Title: Proteome of Pseudomonas putida KT2440 isoprenol strain with CRISPRi of PP_0814, PP_0815 and PP_1506 versus control

An isoprenol-producing Pseudomonas putida KT2440 strain was fitted with CRISPR interference against three genes. PP_0814 and PP_0815 belong to the cyo operon for the cytochrome bo3 ubiquinol oxidase, and PP_1506 is the third target. CRISPR interference uses a catalytically dead Cas9 to stop transcription at sites set by guide RNAs. Whole-cell proteins were compared with a control strain.

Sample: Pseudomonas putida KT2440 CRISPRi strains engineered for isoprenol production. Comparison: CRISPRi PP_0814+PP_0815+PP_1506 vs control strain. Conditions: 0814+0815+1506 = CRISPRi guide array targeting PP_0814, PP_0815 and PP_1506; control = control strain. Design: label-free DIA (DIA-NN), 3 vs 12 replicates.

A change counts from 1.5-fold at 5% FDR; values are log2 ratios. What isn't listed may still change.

Of 1829 proteins compared, 140 were higher and 171 lower in “0814+0815+1506” than in “control”.

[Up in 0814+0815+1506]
TULIP family P47-like protein (PP_2006): +4.3, q=0.0002; Oxygen-independent Coproporphyrinogen III oxidase family protein (PP_3781): +4.0, q=0.0008; Sarcosine oxidase (PP_3775): +3.7, q=2e-06; Multidrug efflux RND membrane fusion protein (PP_3455): +3.4, q=0.03; FAD/FMN-containing dehydrogenase (PP_3525): +3.2, q=0.01; proton-translocating NAD(P)(+) transhydrogenase (pntAA): +3.2, q=0.0007; DUF1173 domain-containing protein (PP_3445): +3.0, q=0.0002; Multidrug efflux transport system-putative membrane fusion protein (mdtA): +3.0, q=0.01; Pyrroline-5-carboxylate reductase (proC): +2.8, q=1e-07; Isoquinoline 1-oxidoreductase, beta subunit (PP_3622): +2.8, q=0.02; NAD(P)-binding oxidoreductase with NAD(P)-binding Rossmann-fold domain (PP_3547): +2.8, q=4e-08; Oxidoreductase, short chain dehydrogenase/reductase family (PP_2794): +2.7, q=0.0001.
Glutathione hydrolase proenzyme (PP_3535): +2.7, q=0.001; Amino acid transporter, periplasmic amino acid-binding protein (PP_3558): +2.6, q=0.003; 2-aminoethylphosphonate--pyruvate transaminase (phnW): +2.5, q=0.0002; RND efflux transporter, outer membrane protein (PP_3582): +2.5, q=0.002; Acyl-CoA dehydrogenase family protein (PP_2793): +2.5, q=3e-05; BioF2-like acetyltransferase domain-containing protein (PP_3441): +2.4, q=0.0001; D-lactate dehydratase (PP_3431): +2.4, q=8e-07; DUF6285 domain-containing protein (PP_2792): +2.3, q=1e-07; Amino acid ABC transporter, periplasmic amino acid-binding protein (PP_0657): +2.1, q=0.01; Polysaccharide exported protein (PP_3126): +2.1, q=0.004; Glutaminase-asparaginase (ansB): +2.0, q=3e-07; Aminoglycoside phosphotransferase (PP_2791): +2.0, q=0.0002.
Fumarate hydratase class II (fumC-I): +2.0, q=0.02; SCP domain-containing protein (PP_3563): +2.0, q=0.003; NAD(P) transhydrogenase subunit beta (pntB): +2.0, q=0.002; Acyl-CoA dehydrogenase (PP_3638): +2.0, q=0.009; Urea ABC transporter (urtB): +2.0, q=0.01; Quinate dehydrogenase (Quinone) (quiA): +1.9, q=0.03; Methyl-accepting chemotaxis transducer (PP_3557): +1.9, q=0.01; Response regulator receiver protein (PP_3484): +1.9, q=0.002; Alpha-2-macroglobulin (yfhM): +1.8, q=0.002; PhnB-like domain-containing protein (PP_3629): +1.8, q=0.003; Transporter (PP_2380): +1.8, q=0.002; Phosphonoacetaldehyde hydrolase (phnX): +1.8, q=0.0004.
Gluconate 2-dehydrogenase cytochrome c subunit (PP_3382): +1.8, q=8e-08; alcohol dehydrogenase (frmA): +1.8, q=2e-05; Polyamine ABC transporter, periplasmic polyamine-binding protein (ydcS): +1.7, q=0.002; Ubiquinol oxidase subunit I, cyanide insensitive (cioA): +1.7, q=0.01; Endoribonuclease L-PSP (PP_3496): +1.7, q=1e-07; Gp5/Type VI secretion system Vgr protein OB-fold domain-containing protein (PP_3106): +1.6, q=0.006; Branched-chain-amino-acid aminotransferase (ilvE): +1.6, q=4e-10; Solute-binding protein family 3/N-terminal domain-containing protein (PP_5157): +1.6, q=0.01; Gluconate 2-dehydrogenase flavoprotein subunit (PP_3383): +1.6, q=9e-06; Rhs-related protein (PP_3108): +1.6, q=5e-05; DUF4297 domain-containing protein (PP_4447): +1.6, q=0.01; Magnesium chelatase, subunit ChII (PP_3506): +1.6, q=0.03.
Protein CobW (cobW): +1.5, q=3e-06; Adhesin (PP_0765): +1.5, q=6e-05; histidine kinase (PP_3546): +1.5, q=0.02; Hydantoin racemase (PP_4310): +1.5, q=1e-05; Aspartate ammonia-lyase (aspA): +1.5, q=0.004; Beta-propeller fold lactonase family protein (PP_5392): +1.4, q=0.006; Acyl-coenzyme A dehydrogenase (fadE): +1.4, q=0.009; Arginine/agmatine antiporter (PP_0544): +1.4, q=0.01; DUF1329 domain-containing protein (PP_0766): +1.4, q=9e-09; Sel1 repeat family protein (PP_4785): +1.3, q=0.007; Membrane protein (PP_4652): +1.3, q=0.03; Microcin C transporter-ATP binding subunit (yejF): +1.3, q=0.02.
Oxaloacetate decarboxylase (PP_1389): +1.3, q=0.0004; Probable malate:quinone oxidoreductase 2 (mqo2): +1.3, q=3e-07; UDP-N-acetylenolpyruvoylglucosamine reductase (murB): +1.3, q=0.01; Gluconate 2-dehydrogenase gamma subunit (PP_3384): +1.3, q=5e-05; OmpA family protein (PP_4669): +1.3, q=0.02; Phosphoglucomutase (pgm): +1.3, q=1e-07; Renalase (PP_0742): +1.2, q=0.02; Helicase HerA central domain-containing protein (PP_4448): +1.2, q=4e-05; Transcriptional regulatory protein AlgP (algP): +1.2, q=0.04; Elongation factor G 2 (fusB): +1.2, q=0.005; Uncharacterized protein (PP_5737): +1.2, q=0.002; Uncharacterized protein (PP_1959): +1.1, q=0.01.
Phosphoenolpyruvate carboxylase (ppc): +1.1, q=0.01; DUF4399 domain-containing protein (PP_5156): +1.1, q=2e-05; Transcriptional regulator, TetR family (PP_3527): +1.1, q=0.0004; Glyceraldehyde-3-phosphate dehydrogenase (PP_3443): +1.1, q=2e-06; Regulator of murein cross-linking (ygaU): +1.1, q=8e-05; Uncharacterized protein (PP_1246): +1.1, q=0.02; AB hydrolase-1 domain-containing protein (PP_3404): +1.0, q=0.003; Bleomycin resistance protein (PP_3509): +1.0, q=0.009; Diaminopimelate epimerase (dapF): +1.0, q=0.006; Imelysin-like domain-containing protein (PP_0913): +1.0, q=0.0002; Cold shock-like protein CspD (cspD): +1.0, q=0.0001; Transferase (PP_3134): +1.0, q=0.009.
Putative 4-hydroxy-4-methyl-2-oxoglutarate aldolase (PP_2084): +0.9, q=3e-05; Agglutination protein (tolC): +0.9, q=2e-05; DUF883 domain-containing protein (PP_2105): +0.9, q=4e-05; histidine kinase (PP_3761): +0.9, q=0.01; Acetyltransferase, GNAT family (PP_3406): +0.9, q=0.005; Pyrimidine/purine nucleoside phosphorylase (ppnP): +0.9, q=0.0002; Beta-lactamase (ampC): +0.8, q=0.009; S-adenosylmethionine synthase (metK): +0.8, q=6e-06; Choline/carnitine/betaine transporter BetTC (betT-III): +0.8, q=0.007; AsmA domain-containing protein (PP_0287): +0.8, q=0.03; Transcriptional regulator, IclR family (PP_2601): +0.8, q=0.03; Ethanolamine ammonia-lyase large subunit (eutB): +0.8, q=0.02.
Branched-chain amino acid ABC transporter, periplasmic amino acid-binding protein (BraC-like) (PP_4867): +0.8, q=0.0001; Cystathionine gamma-synthase (PP_4594): +0.8, q=0.04; Aminoacrylate/iminopropionate hydrolase/deaminase (ridA): +0.8, q=0.006; ATP-dependent RNA helicase RhlB (rhlB): +0.8, q=0.005; aldehyde dehydrogenase (NAD(+)) (amaB): +0.8, q=0.05; Transcriptional regulator (PP_3904): +0.7, q=0.001; N(4)-bis(aminopropyl)spermidine synthase C-terminal domain-containing protein (PP_5395): +0.7, q=2e-05; Urea ABC transporter, periplasmic protein (urtA): +0.7, q=0.0003; Glycosyl transferase (PP_1786): +0.7, q=0.009; Peptidase, TldD/PmbA family (PP_4949): +0.7, q=0.009; Lipoprotein (PP_1519): +0.7, q=0.006; PNPLA domain-containing protein (PP_2305): +0.7, q=0.03.
Lipoprotein (PP_0139): +0.7, q=0.02; Adenylate kinase (adk): +0.7, q=3e-06; Carbamate kinase (arcC): +0.7, q=6e-05; DUF945 domain-containing protein (PP_1230): +0.7, q=0.001; Polyphosphate kinase-2-related domain-containing protein (PP_1752): +0.7, q=4e-05; UDP-N-acetylmuramate--L-alanyl-gamma-D-glutamyl-meso-2,6-diaminoheptandioate ligase (mpl): +0.7, q=0.002; Spermidine/putrescine ABC transporter-permease subunit (spuH): +0.7, q=0.04; Spermidine/putrescine ABC transporter-periplasmic subunit (spuD): +0.7, q=5e-05; Toxin secretion ATP-binding protein (paxB): +0.7, q=0.003; Exonuclease SbcC (sbcC): +0.7, q=0.05; Large-conductance mechanosensitive channel (mscL): +0.7, q=0.009; Electron transport protein SCO1/SenC (PP_0111): +0.7, q=0.04.
CmaX protein (cmaX): +0.7, q=0.004; Predicted Zn-dependent peptidases (PP_5113): +0.7, q=0.02; Aspartate-semialdehyde dehydrogenase (asd): +0.6, q=8e-06; Solute-binding protein family 3/N-terminal domain-containing protein (PP_4200): +0.6, q=0.03; 3-hydroxy acid dehydrogenase, NADP-dependent / malonic semialdehyde reductase (ydfG): +0.6, q=0.0002; Arginine deiminase (arcA): +0.6, q=0.0002; Iron-sulfur cluster carrier protein (mrp): +0.6, q=0.0003; Adenosylhomocysteinase (ahcY): +0.6, q=2e-06; Sulfate ABC transporter (sbp-I): +0.6, q=0.0003; Methyl-accepting chemotaxis protein McpQ (mcpQ): +0.6, q=0.02; Methylenetetrahydrofolate reductase (metF): +0.6, q=0.007; Quinoprotein glucose dehydrogenase (gcd): +0.6, q=0.0007.
Methyl-accepting chemotaxis protein McpS (mcpS): +0.6, q=7e-05; Medium-chain-fatty-acid CoA ligase (PP_0763): +0.6, q=0.0002; Carboxy-terminal-processing protease (ctpA): +0.6, q=0.001; O-acetylhomoserine (Thiol)-lyase (PP_2528): +0.6, q=0.03.

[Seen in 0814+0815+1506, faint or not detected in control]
Syringomycin biosynthesis enzyme 2 (syrB): 3/3 replicates; Beta-ketoacyl-[acyl-carrier-protein] synthase III N-terminal domain-containing protein (PP_3787): 3/3 replicates; Cytochrome oxidase biogenesis protein (PP_2379): 3/3 replicates; Uncharacterized protein (PP_3785): 3/3 replicates.

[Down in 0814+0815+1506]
Aldehyde dehydrogenase (aldB-II): -6.6, q=8e-09; Multidrug efflux transport system-membrane fusion protein (emrA): -4.3, q=1e-09; Quinoprotein alcohol dehydrogenase PedE (pedE): -4.0, q=4e-06; Coenzyme PQQ synthesis protein B (pqqB): -3.7, q=6e-09; Ubiquinol oxidase subunit 2 (cyoA): -3.6, q=3e-13; Transcriptional regulator MexT (mexT): -3.5, q=0.005; Pyrroloquinoline-quinone synthase (pqqC): -3.4, q=4e-11; Bacterioferritin (PP_4856): -2.8, q=7e-05; Nicotinate dehydrogenase subunit B (nicB): -2.8, q=8e-06; Lipoyl synthase (lipA): -2.7, q=2e-06; Mechanosensitive channel protein, intermediate (Smaller, MscS-like) conductance, K+ efflux (kefA): -2.5, q=0.001; Prolyl oligopeptidase family protein (PP_0375): -2.3, q=0.0002; Glycine dehydrogenase (decarboxylating) 1 (gcvP1): -2.3, q=6e-06; Epimerase (kguE): -2.3, q=1e-06; Valine--tRNA ligase (valS): -2.2, q=6e-12; DNA repair protein RecN (recN): -2.2, q=0.0002; D-2-hydroxyglutarate dehydrogenase (ydiJ): -2.2, q=7e-05; DNA-binding response regulator (gltR-II): -2.1, q=4e-05; Small heat shock protein IbpA (ibpA): -2.1, q=7e-09; Probable periplasmic serine endoprotease DegP-like (degS): -2.1, q=0.04; DUF2797 domain-containing protein (PP_2016): -1.9, q=0.002; Ribosome modulation factor (rmf): -1.9, q=0.01; Alanine racemase, catabolic (dadX): -1.9, q=0.01; histidine kinase (phoQ): -1.9, q=2e-08; DNA-binding response regulator (PP_2907): -1.8, q=1e-07.
Isocitrate lyase (aceA): -1.8, q=0.0001; Bifunctional enzyme: sugar-phosphatase/mannitol-1-phosphate 5-dehydrogenase (PP_2052): -1.7, q=0.0002; D-amino acid dehydrogenase 2 (dadA2): -1.6, q=0.002; ABC-type transport auxiliary lipoprotein component domain-containing protein (PP_4911): -1.6, q=0.0006; DNA-binding protein HU-alpha (hupA): -1.6, q=0.04; Omega-amino acid--pyruvate aminotransferase (PP_0596): -1.5, q=4e-05; Uridylate kinase (pyrH): -1.5, q=0.0005; Two component system DNA-binding transcriptional dual regulator (phoP): -1.5, q=4e-08; Arginine/ornithine transport ATP-binding protein AotP (aotP): -1.5, q=3e-05; UPF0337 protein PP_2059 (PP_2059): -1.5, q=0.003; ATP-dependent RNA helicase DeaD (deaD): -1.5, q=4e-06; Regulator of flagellation (ycfJ): -1.4, q=7e-09; Probable chromosome-partitioning protein ParB (parB): -1.4, q=0.0003; Small ribosomal subunit protein bS18 (rpsR): -1.4, q=4e-05; ATP-binding component of a transport system (ybiT): -1.4, q=2e-06; Fatty acid methyltransferase (PP_5365): -1.4, q=0.03; Cold shock protein CapB (capB): -1.3, q=0.002; Multidrug efflux MFS membrane fusion protein (PP_1272): -1.3, q=0.0004; Carbohydrate-selective porin (oprB-I): -1.3, q=2e-06; Citrate synthase (prpC): -1.3, q=3e-05; 2-ketogluconokinase (kguK): -1.2, q=1e-05; Large ribosomal subunit protein bL32 (rpmF): -1.2, q=0.0001; Cytochrome bo(3) ubiquinol oxidase subunit 1 (cyoB): -1.2, q=5e-05; Uncharacterized protein (PP_1795): -1.2, q=0.005; Exodeoxyribonuclease 7 small subunit (xseB): -1.2, q=0.02.
Large ribosomal subunit protein bL27 (rpmA): -1.2, q=0.001; C4-type zinc finger protein, DksA/TraR family (PP_2220): -1.2, q=0.02; Outer membrane ferric siderophore receptor (PP_3155): -1.2, q=0.04; ATP-dependent RNA helicase RhlE (rhlE): -1.2, q=2e-08; Iron-binding protein IscA (iscA): -1.1, q=0.009; 3-hydroxyisobutyrate dehydrogenase (mmsB): -1.1, q=0.0002; Succinate--CoA ligase (sucD): -1.1, q=6e-08; Ribonucleoside-diphosphate reductase subunit beta (nrdB): -1.1, q=0.0001; CheV-like chemotaxis protein (PP_2128): -1.1, q=0.0007; methylmalonate-semialdehyde dehydrogenase (CoA acylating) (mmsA-I): -1.1, q=0.0002; Outer membrane protein H1 (oprH): -1.1, q=5e-05; Glutamylpolyamine synthetase (spuI): -1.1, q=0.01; Mannose/glucose ABC transporter, permease protein (gtsC): -1.1, q=0.009; Mannose/glucose ABC transporter-ATP binding subunit (gtsD): -1.1, q=9e-06; JmjC domain-containing protein (PP_4017): -1.1, q=0.001; Bifunctional protein FolD 2 (folD2): -1.0, q=0.0004; S-adenosylmethionine:tRNA ribosyltransferase-isomerase (queA): -1.0, q=0.02; Branched-chain alpha-keto acid dehydrogenase complex, beta subunit (bkdAB): -1.0, q=0.005; methylmalonate-semialdehyde dehydrogenase (CoA acylating) (mmsA-II): -1.0, q=0.0001; Aconitate isomerase (prpF): -1.0, q=9e-06; Deoxyuridine 5'-triphosphate nucleotidohydrolase (dut): -1.0, q=0.02; DUF2076 domain-containing protein (PP_4770): -1.0, q=5e-05; Flagellar hook-associated protein 2 (fliD): -1.0, q=0.007; Succinate--CoA ligase [ADP-forming] subunit beta (sucC): -1.0, q=5e-08; Mannose/glucose ABC transporter, permease protein (gtsB): -1.0, q=0.001.
tRNA sulfurtransferase (thiI): -1.0, q=0.0002; Arginine N-succinyltransferase, subunit alpha (astA-II): -1.0, q=0.003; ATPase AAA-type core domain-containing protein (PP_0640): -1.0, q=0.01; tRNA-dihydrouridine(20/20a) synthase (dusA): -1.0, q=0.02; Guanine deaminase (guaD): -1.0, q=0.0007; Large ribosomal subunit assembly factor BipA (typA): -1.0, q=2e-05; Ribosomal RNA large subunit methyltransferase E (rlmE): -1.0, q=0.04; Lipoprotein (PP_4319): -1.0, q=0.03; Uncharacterized protein (PP_0182): -1.0, q=0.02; aconitate hydratase (acnA-II): -1.0, q=1e-06; ATP-dependent DNA helicase RecQ (recQ): -0.9, q=0.03; ProQ/FinO domain-containing protein (PP_2182): -0.9, q=0.002; Allantoinase (puuE): -0.9, q=0.005; Glycerol kinase (glpK): -0.9, q=3e-05; ferredoxin--NADP(+) reductase (fpr-I): -0.9, q=9e-06; HTH-type transcriptional regulator PtxS (ptxS): -0.9, q=0.0007; NLPA lipoprotein (plpB): -0.9, q=0.009; phosphoenolpyruvate--protein phosphotransferase (fruB): -0.9, q=9e-06; Ribosome maturation factor RimM (rimM): -0.9, q=0.01; Pseudouridine synthase (rluB): -0.9, q=0.002; Fe/S biogenesis protein NfuA (nfuA): -0.9, q=0.007; Chromosome partitioning protein ParA (PP_0693): -0.9, q=0.009; Xanthine phosphoribosyltransferase (xpt): -0.8, q=0.0007; Phosphomannomutase/phosphoglucomutase (algC): -0.8, q=0.0002; Maleylacetoacetate isomerase (hmgC): -0.8, q=0.008.
Acetyl-coenzyme A synthetase 1 (acsA1): -0.8, q=0.002; Peptidyl-prolyl cis-trans isomerase C (Rotamase C) (ppiC-II): -0.8, q=0.01; S1 motif domain-containing protein (PP_4563): -0.8, q=0.001; Large ribosomal subunit protein bL12 (rplL): -0.8, q=0.002; ATP-binding protein Uup (uup): -0.8, q=5e-05; Phosphonate dehydrogenase (ptxD): -0.8, q=0.001; Large ribosomal subunit protein bL25 (rplY): -0.8, q=0.002; Small ribosomal subunit protein uS19 (rpsS): -0.8, q=4e-05; Small ribosomal subunit protein uS3 (rpsC): -0.8, q=7e-05; GTP cyclohydrolase-2 (ribA): -0.8, q=0.04; Alginate biosynthesis transcriptional regulatory protein AlgB (algB): -0.8, q=0.003; Small ribosomal subunit protein uS9 (rpsI): -0.8, q=0.0002; Aminodeoxychorismate synthase / para-aminobenzoate synthase multi-enzyme complex (pabA): -0.8, q=0.0001; Carbon-nitrogen hydrolase family protein (PP_3019): -0.7, q=0.008; Large ribosomal subunit protein uL29 (rpmC): -0.7, q=0.002; Iron-sulfur cluster assembly scaffold protein IscU (iscU): -0.7, q=0.02; Adenylosuccinate lyase (purB): -0.7, q=0.0002; Large ribosomal subunit protein uL24 (rplX): -0.7, q=0.001; Large ribosomal subunit protein uL23 (rplW): -0.7, q=0.0001; Small ribosomal subunit protein bS16 (rpsP): -0.7, q=0.0001; High-affinity branched-chain amino acid transport ATP-binding protein (livF-I): -0.7, q=0.02; Methyl-accepting chemotaxis transducer (PP_0584): -0.7, q=0.01; fumarylacetoacetase (hmgB): -0.7, q=2e-05; DUF484 family protein (PP_5229): -0.7, q=0.02; DNA-directed RNA polymerase subunit omega (rpoZ): -0.7, q=0.009.
Nucleoid-associated protein PP_4268 (PP_4268): -0.7, q=0.03; 2-methylisocitrate lyase (prpB): -0.7, q=6e-06; Large ribosomal subunit protein bL17 (rplQ): -0.7, q=0.04; Carbonic anhydrase (cynT): -0.7, q=2e-05; SPOR domain-containing protein (PP_5077): -0.6, q=0.001; Saccharopine dehydrogenase (PP_2928): -0.6, q=3e-06; Large ribosomal subunit protein bL9 (rplI): -0.6, q=7e-05; Small ribosomal subunit protein uS13 (rpsM): -0.6, q=8e-05; Large ribosomal subunit protein uL5 (rplE): -0.6, q=4e-05; Ribosomal RNA large subunit methyltransferase K/L (rlmL): -0.6, q=0.004; Membrane protein insertase YidC (yidC): -0.6, q=0.0003; Small ribosomal subunit protein bS21 (rpsU): -0.6, q=0.001; Aldehyde dehydrogenase (calB): -0.6, q=0.004; YaeQ family protein (PP_1476): -0.6, q=0.006; Indole-3-glycerol phosphate synthase (trpC): -0.6, q=0.0004; Large ribosomal subunit protein uL11 (rplK): -0.6, q=0.0003; Elongation factor Ts (tsf): -0.6, q=2e-05; Small ribosomal subunit protein uS11 (rpsK): -0.6, q=0.0003; Large ribosomal subunit protein uL2 (rplB): -0.6, q=0.001; Cysteine desulfurase IscS (iscS): -0.6, q=0.0004; RNA polymerase sigma factor RpoS (rpoS): -0.6, q=0.04; OmpA/MotB domain-containing protein (yiaD): -0.6, q=0.001.

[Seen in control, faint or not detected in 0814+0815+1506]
Heme utilization protein (PP_1399): 12/12 replicates; Ribosomal subunit interface protein (PP_5700): 12/12 replicates; GfdT protein (PP_2663): 12/12 replicates; PqqA peptide cyclase (pqqE): 12/12 replicates; Porin domain-containing protein (PP_2662): 11/12 replicates; Flagellar basal-body rod protein FlgG (flgG): 11/12 replicates; ABC efflux transporter, ATP-binding protein (PP_2668): 12/12 replicates; GntR family transcriptional regulator (PP_2333): 11/12 replicates; Glycerol metabolism activator (agmR): 11/12 replicates; Rhodanese domain-containing protein (PP_2666): 12/12 replicates; Secreted protein (PP_5458): 12/12 replicates; Tricarboxylate-specific outer membrane porin (opdH): 11/12 replicates; Hydrolase (PP_2678): 10/12 replicates; ClpXP protease specificity-enhancing factor (sspB): 10/12 replicates; Tetratricopeptide repeat protein (PP_1363): 11/12 replicates; Coenzyme Q-binding protein COQ10 START domain-containing protein (PP_4732): 11/12 replicates; Flagellar basal-body rod protein FlgF (flgF): 11/12 replicates; Precorrin-2 C(20)-methyltransferase (cobI): 11/12 replicates; histidine kinase (PP_2664): 10/12 replicates; Quinoprotein dehydrogenase-associated SoxYZ-like carrier (PP_2677): 11/12 replicates; diguanylate cyclase (PP_3663): 10/12 replicates; SH3b domain-containing protein (PP_1245): 11/12 replicates; Probable Fe(2+)-trafficking protein (PP_0285): 11/12 replicates; Polysaccharide biosynthesis protein (wbpM): 10/12 replicates.

CyoA of the bo3 oxidase is reduced. The aldehyde dehydrogenase AldB-II, PedE and the PQQ synthesis proteins PqqB and PqqC are strongly lower, and PqqE was not detected. A block of neighbouring PP_34xx–PP_35xx genes is raised, including RND efflux components and several oxidoreductases, as is the transhydrogenase PntAA.